**MIX23 (Protein MIX23), Bos taurus**

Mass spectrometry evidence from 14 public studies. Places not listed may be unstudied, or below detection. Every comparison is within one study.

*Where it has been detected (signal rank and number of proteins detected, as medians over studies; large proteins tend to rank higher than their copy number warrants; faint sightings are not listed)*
  rumen wall — rank 300 of 560 (1 study)
  4-6 cell embryo — rank 720 of 1600 (1 study)
  sperm — rank 860 of 1700 (3 studies, 840 to 900)
  testis — rank 1400 of 4400 (1 study)
  myoblasts — rank 1500 of 4800 (1 study)
  cumulus cells — rank 1000 of 2100 (1 study)
  8-12 cell embryo — rank 890 of 1600 (1 study)
  embryo — rank 960 of 1700 (1 study)
  MDBK cells (Bos taurus with Caprine alphaherpesvirus 1) — rank 1400 of 3100 (1 study)
  MDBK cells — rank 1600 of 3100 (1 study)
  blastocyst — rank 1300 of 2000 (1 study)
  kidney — rank 2400 of 5200 (1 study)
  rumen epithelium — rank 1900 of 3000 (1 study)
  granulosa cells — rank 2400 of 4100 (1 study)

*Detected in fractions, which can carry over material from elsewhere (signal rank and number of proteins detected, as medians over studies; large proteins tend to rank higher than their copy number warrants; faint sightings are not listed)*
  heart, mitochondria — rank 370 of 3500 (1 study)